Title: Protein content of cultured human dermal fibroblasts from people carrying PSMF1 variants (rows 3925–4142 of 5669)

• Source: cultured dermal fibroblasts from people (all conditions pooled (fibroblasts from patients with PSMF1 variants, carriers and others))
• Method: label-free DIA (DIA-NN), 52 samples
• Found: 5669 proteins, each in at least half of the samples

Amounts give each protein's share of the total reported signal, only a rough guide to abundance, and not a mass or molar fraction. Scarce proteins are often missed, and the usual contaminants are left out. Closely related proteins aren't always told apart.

symbol	accession	description	abundance (ppm)	seen_in
PRPF4	O43172	U4/U6 small nuclear ribonucleoprotein Prp4	20	52/52
LIG3	P49916	DNA ligase 3	20	52/52
GPCPD1	Q9NPB8	Glycerophosphocholine phosphodiesterase GPCPD1	20	44/52
NAPRT	Q6XQN6	Nicotinate phosphoribosyltransferase	20	49/52
PGP	A6NDG6	Glycerol-3-phosphate phosphatase	20	52/52
AAR2	Q9Y312	Protein AAR2 homolog	20	52/52
THEM6	Q8WUY1	Protein THEM6	20	51/52
LARP7	Q4G0J3	La-related protein 7	20	52/52
UTP4	Q969X6	U3 small nucleolar RNA-associated protein 4 homolog	20	51/52
TRAPPC13	A5PLN9	Trafficking protein particle complex subunit 13	20	52/52
DPCD	Q9BVM2	Protein DPCD	20	52/52
WDR45	Q9Y484	WD repeat domain phosphoinositide-interacting protein 4	20	48/52
ATP2C1	P98194	Calcium-transporting ATPase type 2C member 1	20	52/52
GPHN	Q9NQX3	Gephyrin	20	52/52
KIAA2013	Q8IYS2	Uncharacterized protein KIAA2013	20	52/52
SLAIN2	Q9P270	SLAIN motif-containing protein 2	20	52/52
MB21D2	Q8IYB1	Nucleotidyltransferase MB21D2	20	49/52
IKBKB	O14920	Inhibitor of nuclear factor kappa-B kinase subunit beta	20	52/52
UTP3	Q9NQZ2	Something about silencing protein 10	20	47/52
MRPS23	Q9Y3D9	Small ribosomal subunit protein mS23	20	52/52
ZC2HC1A	Q96GY0	Zinc finger C2HC domain-containing protein 1A	20	52/52
BCKDHA	P12694	2-oxoisovalerate dehydrogenase subunit alpha, mitochondrial	20	52/52
DCPS	Q96C86	m7GpppX diphosphatase	20	52/52
SRGAP1	Q7Z6B7	SLIT-ROBO Rho GTPase-activating protein 1	20	52/52
TOP2A/TOP2B	P11388	DNA topoisomerase 2-alpha	20	52/52
ARL5A	Q9Y689	ADP-ribosylation factor-like protein 5A	20	49/52
TMEM68	Q96MH6	DGAT1/2-independent enzyme synthesizing storage lipids	20	51/52
SDK2	Q58EX2	Protein sidekick-2	20	48/52
LPCAT1	Q8NF37	Lysophosphatidylcholine acyltransferase 1	20	52/52
PIP4P2	Q8N4L2	Type 2 phosphatidylinositol 4,5-bisphosphate 4-phosphatase	20	52/52
CPE	P16870	Carboxypeptidase E	20	52/52
PCCA	P05165	Propionyl-CoA carboxylase alpha chain, mitochondrial	20	52/52
SP100	P23497	Nuclear autoantigen Sp-100	20	52/52
NUP50	Q9UKX7	Nuclear pore complex protein Nup50	20	52/52
AAGAB	Q6PD74	Alpha- and gamma-adaptin-binding protein p34	20	52/52
NUP58	Q9BVL2	Nucleoporin p58/p45	20	52/52
STAT5B	P51692	Signal transducer and activator of transcription 5B	20	52/52
TXNRD2	Q9NNW7	Thioredoxin reductase 2, mitochondrial	20	52/52
SORBS1	Q9BX66	Sorbin and SH3 domain-containing protein 1	20	44/52
TBL3	Q12788	Transducin beta-like protein 3	20	52/52
RANBP9	Q96S59	Ran-binding protein 9	20	52/52
UEVLD	Q8IX04	Ubiquitin-conjugating enzyme E2 variant 3	20	52/52
PPIL4	Q8WUA2	Peptidyl-prolyl cis-trans isomerase-like 4	20	52/52
CCND1	P24385	G1/S-specific cyclin-D1	20	52/52
CASTOR2	A6NHX0	Cytosolic arginine sensor for mTORC1 subunit 2	20	51/52
PLEKHF2	Q9H8W4	Pleckstrin homology domain-containing family F member 2	20	52/52
TMEM63A	O94886	Mechanosensitive cation channel TMEM63A	20	52/52
VMP1	Q96GC9	Vacuole membrane protein 1	20	49/52
MARK2	Q7KZI7	Serine/threonine-protein kinase MARK2	20	52/52
MINK1	Q8N4C8	Misshapen-like kinase 1	20	52/52
CLN5	O75503	Bis(monoacylglycero)phosphate synthase CLN5	20	48/52
TBC1D20	Q96BZ9	TBC1 domain family member 20	20	52/52
MRPL16	Q9NX20	Large ribosomal subunit protein uL16m	20	51/52
DGUOK	Q16854	Deoxyguanosine kinase, mitochondrial	20	44/52
CDC73	Q6P1J9	Parafibromin	20	52/52
B4GALT4	O60513	Beta-1,4-galactosyltransferase 4	20	52/52
GMDS	O60547	GDP-mannose 4,6 dehydratase	19	52/52
NME7	Q9Y5B8	Nucleoside diphosphate kinase homolog 7	19	52/52
EGLN1	Q9GZT9	Egl nine homolog 1	19	52/52
WDR41	Q9HAD4	WD repeat-containing protein 41	19	52/52
ATL2	Q8NHH9	Atlastin-2	19	45/52
TGFBR2	P37173	TGF-beta receptor type-2	19	52/52
SYNGR1	O43759	Synaptogyrin-1	19	47/52
MRPL9	Q9BYD2	Large ribosomal subunit protein bL9m	19	52/52
MRPL48	Q96GC5	Large ribosomal subunit protein mL48	19	50/52
TMPPE	Q6ZT21	Transmembrane protein with metallophosphoesterase domain	19	52/52
CARMIL1	Q5VZK9	F-actin-uncapping protein LRRC16A	19	48/52
TSC2	P49815	Tuberin	19	52/52
DCXR	Q7Z4W1	L-xylulose reductase	19	52/52
YARS2	Q9Y2Z4	Tyrosine--tRNA ligase, mitochondrial	19	52/52
PRP4K	Q13523	Serine/threonine-protein kinase PRP4 homolog	19	52/52
GRWD1	Q9BQ67	Glutamate-rich WD repeat-containing protein 1	19	52/52
KANK1	Q14678	KN motif and ankyrin repeat domain-containing protein 1	19	52/52
CCDC91	Q7Z6B0	Coiled-coil domain-containing protein 91	19	51/52
TSPAN8	P19075	Tetraspanin-8	19	41/52
COG5	Q9UP83	Conserved oligomeric Golgi complex subunit 5	19	52/52
C17orf75	Q9HAS0	Protein Njmu-R1	19	51/52
ARHGEF11	O15085	Rho guanine nucleotide exchange factor 11	19	52/52
GALK2	Q01415	N-acetylgalactosamine kinase	19	52/52
GCC2	Q8IWJ2	GRIP and coiled-coil domain-containing protein 2	19	52/52
MICU1	Q9BPX6	Calcium uptake protein 1, mitochondrial	19	47/52
NUDT18	Q6ZVK8	8-oxo-dGDP phosphatase NUDT18	19	52/52
PPIG	Q13427	Peptidyl-prolyl cis-trans isomerase G	19	46/52
UQCC1	Q9NVA1	Ubiquinol-cytochrome c reductase complex assembly factor 1	19	52/52
LPCAT2	Q7L5N7	Lysophosphatidylcholine acyltransferase 2	19	52/52
SLC38A10	Q9HBR0	Solute carrier family 38 member 10	19	52/52
USP19	O94966	Ubiquitin carboxyl-terminal hydrolase 19	19	52/52
CPSF3	Q9UKF6	Cleavage and polyadenylation specificity factor subunit 3	19	52/52
AUH	Q13825	Methylglutaconyl-CoA hydratase, mitochondrial	19	52/52
TBC1D2B	Q9UPU7	TBC1 domain family member 2B	19	52/52
XRCC1	P18887	DNA repair protein XRCC1	19	52/52
F3	P13726	Tissue factor	19	42/52
AK5	Q9Y6K8	Adenylate kinase isoenzyme 5	19	48/52
WDR70	Q9NW82	WD repeat-containing protein 70	19	52/52
JUND	P17535	Transcription factor JunD	19	42/52
INPP4B	O15327	Inositol polyphosphate 4-phosphatase type II	19	49/52
ARG1	P05089	Arginase-1	19	50/52
FARP2	O94887	FERM, ARHGEF and pleckstrin domain-containing protein 2	19	52/52
OTULIN	Q96BN8	Ubiquitin thioesterase otulin	19	52/52
UBE2F	Q969M7	NEDD8-conjugating enzyme UBE2F	19	51/52
ARMC8	Q8IUR7	Armadillo repeat-containing protein 8	19	52/52
SLC9A9	Q8IVB4	Sodium/hydrogen exchanger 9	19	40/52
TACC1	O75410	Transforming acidic coiled-coil-containing protein 1	19	52/52
ARIH2	O95376	E3 ubiquitin-protein ligase ARIH2	19	52/52
RNASEL	Q05823	2-5A-dependent ribonuclease	19	52/52
OAS2	P29728	2'-5'-oligoadenylate synthase 2	19	34/52
FOXK1	P85037	Forkhead box protein K1	19	43/52
PPP3CC	P48454	Serine/threonine-protein phosphatase 2B catalytic subunit gamma isoform	19	51/52
CCNYL1	Q8N7R7	Cyclin-Y-like protein 1	19	52/52
DPP8	Q6V1X1	Dipeptidyl peptidase 8	19	51/52
PBLD	P30039	Phenazine biosynthesis-like domain-containing protein	19	52/52
SLC38A7	Q9NVC3	Sodium-coupled neutral amino acid transporter 7	19	52/52
OSBPL11	Q9BXB4	Oxysterol-binding protein-related protein 11	19	52/52
TMEM181	Q9P2C4	Transmembrane protein 181	19	52/52
NOL11	Q9H8H0	Nucleolar protein 11	19	52/52
LRCH3	Q96II8	DISP complex protein LRCH3	19	52/52
ITFG1	Q8TB96	T-cell immunomodulatory protein	19	52/52
NEDD1	Q8NHV4	Protein NEDD1	19	51/52
LRSAM1	Q6UWE0	E3 ubiquitin-protein ligase LRSAM1	19	52/52
ZNF512	Q96ME7	Zinc finger protein 512	19	51/52
PRPF3	O43395	U4/U6 small nuclear ribonucleoprotein Prp3	19	52/52
CNTN3	Q9P232	Contactin-3	19	52/52
SZRD1	Q7Z422	SUZ RNA-binding domain-containing	19	52/52
NOMO2	Q5JPE7	BOS complex subunit NOMO2	19	52/52
RBSN	Q9H1K0	Rabenosyn-5	19	52/52
NT5DC2	Q9H857	5'-nucleotidase domain-containing protein 2	19	52/52
MRPL38	Q96DV4	Large ribosomal subunit protein mL38	19	52/52
HSD3B7	Q9H2F3	3 beta-hydroxysteroid dehydrogenase type 7	19	52/52
DUSP14	O95147	Dual specificity protein phosphatase 14	19	49/52
NASP	P49321	Nuclear autoantigenic sperm protein	19	51/52
DNAJB2	P25686	DnaJ homolog subfamily B member 2	19	52/52
DOK1	Q99704	Docking protein 1	19	52/52
HTT	P42858	Huntingtin	19	52/52
PDCD11	Q14690	Protein RRP5 homolog	19	52/52
POLDIP3	Q9BY77	Polymerase delta-interacting protein 3	19	52/52
NOP16	Q9Y3C1	Nucleolar protein 16	19	50/52
TTC7B	Q86TV6	Tetratricopeptide repeat protein 7B	19	52/52
TRAPPC12	Q8WVT3	Trafficking protein particle complex subunit 12	19	52/52
PPP3R1	P63098	Calcineurin subunit B type 1	19	49/52
RGN	Q15493	Regucalcin	19	52/52
TBC1D10A	Q9BXI6	TBC1 domain family member 10A	19	52/52
CDON	Q4KMG0	Cell adhesion molecule-related/down-regulated by oncogenes	19	39/52
STX16	O14662	Syntaxin-16	19	52/52
DOCK9	Q9BZ29	Dedicator of cytokinesis protein 9	19	52/52
RGS10	O43665	Regulator of G-protein signaling 10	19	50/52
NOL6	Q9H6R4	Nucleolar protein 6	19	52/52
KHDRBS3	O75525	KH domain-containing, RNA-binding, signal transduction-associated protein 3	19	51/52
CDC123	O75794	Translation initiation factor eIF2 assembly protein	19	52/52
ANKZF1	Q9H8Y5	tRNA endonuclease ANKZF1	19	52/52
ANGPTL4	Q9BY76	Angiopoietin-related protein 4	19	41/52
DYSF	O75923	Dysferlin	19	47/52
SMN1	Q16637	Survival motor neuron protein	19	52/52
YLPM1	P49750	YLP motif-containing protein 1	19	52/52
SPATA18	Q8TC71	Mitochondria-eating protein	19	42/52
NBEAL1	Q6ZS30	Neurobeachin-like protein 1	19	52/52
DENND2B	P78524	DENN domain-containing protein 2B	19	52/52
RBMS3	Q6XE24	RNA-binding motif, single-stranded-interacting protein 3	19	40/52
RNF121	Q9H920	E3 ubiquitin ligase RNF121	19	49/52
MICALL1	Q8N3F8	MICAL-like protein 1	19	52/52
FBXL18	Q96ME1	F-box/LRR-repeat protein 18	18	52/52
SGCG	Q13326	Gamma-sarcoglycan	18	42/52
MT-ND5	P03915	NADH-ubiquinone oxidoreductase chain 5	18	51/52
RBM22	Q9NW64	Pre-mRNA-splicing factor RBM22	18	51/52
MSTO1	Q9BUK6	Protein misato homolog 1	18	52/52
ARFGEF2	Q9Y6D5	Brefeldin A-inhibited guanine nucleotide-exchange protein 2	18	52/52
STK10	O94804	Serine/threonine-protein kinase 10	18	52/52
MSRB2	Q9Y3D2	Methionine-R-sulfoxide reductase B2, mitochondrial	18	51/52
WDR47	O94967	WD repeat-containing protein 47	18	52/52
NOP10	Q9NPE3	H/ACA ribonucleoprotein complex subunit 3	18	51/52
NAV1	Q8NEY1	Neuron navigator 1	18	52/52
DNAAF5	Q86Y56	Dynein axonemal assembly factor 5	18	52/52
GNPAT	O15228	Dihydroxyacetone phosphate acyltransferase	18	52/52
NELFE	P18615	Negative elongation factor E	18	51/52
PRUNE1	Q86TP1	Exopolyphosphatase PRUNE1	18	52/52
TAPT1	Q6NXT6	Transmembrane anterior posterior transformation protein 1 homolog	18	52/52
SYNJ2	O15056	Synaptojanin-2	18	51/52
SERAC1	Q96JX3	Protein SERAC1	18	51/52
MTFR1L	Q9H019	Mitochondrial fission regulator 1-like	18	52/52
PLXNA3	P51805	Plexin-A3	18	52/52
CCDC134	Q9H6E4	Coiled-coil domain-containing protein 134	18	50/52
CLIC3	O95833	Chloride intracellular channel protein 3	18	48/52
BCCIP	Q9P287	BRCA2 and CDKN1A-interacting protein	18	51/52
DDX27	Q96GQ7	Probable ATP-dependent RNA helicase DDX27	18	52/52
NCK2	O43639	Cytoplasmic protein NCK2	18	52/52
HDAC5	Q9UQL6	Histone deacetylase 5	18	51/52
IPO11	Q9UI26	Importin-11	18	52/52
DCUN1D3	Q8IWE4	DCN1-like protein 3	18	52/52
SRA1	Q9HD15	Steroid receptor RNA activator 1	18	52/52
UBAC1	Q9BSL1	Ubiquitin-associated domain-containing protein 1	18	50/52
TIMM22	Q9Y584	Mitochondrial import inner membrane translocase subunit Tim22	18	52/52
IGF1R	P08069	Insulin-like growth factor 1 receptor	18	51/52
SLC15A4	Q8N697	Solute carrier family 15 member 4	18	52/52
SMPDL3A	Q92484	Cyclic GMP-AMP phosphodiesterase SMPDL3A	18	42/52
WDR6	Q9NNW5	tRNA (34-2'-O)-methyltransferase regulator WDR6	18	52/52
RBMS1	P29558	RNA-binding motif, single-stranded-interacting protein 1	18	52/52
FTSJ3	Q8IY81	pre-rRNA 2'-O-ribose RNA methyltransferase FTSJ3	18	52/52
ZNF598	Q86UK7	E3 ubiquitin-protein ligase ZNF598	18	52/52
PTPRF	P10586	Receptor-type tyrosine-protein phosphatase F	18	51/52
CARD19	Q96LW7	Caspase recruitment domain-containing protein 19	18	51/52
PNPLA8	Q9NP80	Calcium-independent phospholipase A2-gamma	18	43/52
WDR36	Q8NI36	WD repeat-containing protein 36	18	51/52
TRAF2	Q12933	TNF receptor-associated factor 2	18	43/52
SMIM11	P58511	Small integral membrane protein 11	18	50/52
PIK3R1	P27986	Phosphatidylinositol 3-kinase regulatory subunit alpha	18	51/52
ATG9A	Q7Z3C6	Autophagy-related protein 9A	18	52/52
TJAP1	Q5JTD0	Tight junction-associated protein 1	18	52/52
NMNAT1	Q9HAN9	Nicotinamide/nicotinic acid mononucleotide adenylyltransferase 1	18	52/52
DTNBP1	Q96EV8	Dysbindin	18	52/52
MORC3	Q14149	MORC family CW-type zinc finger protein 3	18	45/52
RBM10	P98175	RNA-binding protein 10	18	52/52
MRPL15	Q9P015	Large ribosomal subunit protein uL15m	18	51/52
LRP10	Q7Z4F1	Low-density lipoprotein receptor-related protein 10	18	52/52
TRPV2	Q9Y5S1	Transient receptor potential cation channel subfamily V member 2	18	44/52
FXR2	P51116	RNA-binding protein FXR2	18	52/52
TENM3	Q9P273	Teneurin-3	18	48/52
DTX3L	Q8TDB6	E3 ubiquitin-protein ligase DTX3L	18	52/52
DNAJC2	Q99543	DnaJ homolog subfamily C member 2	18	52/52
CDKN1A	P38936	Cyclin-dependent kinase inhibitor 1	18	45/52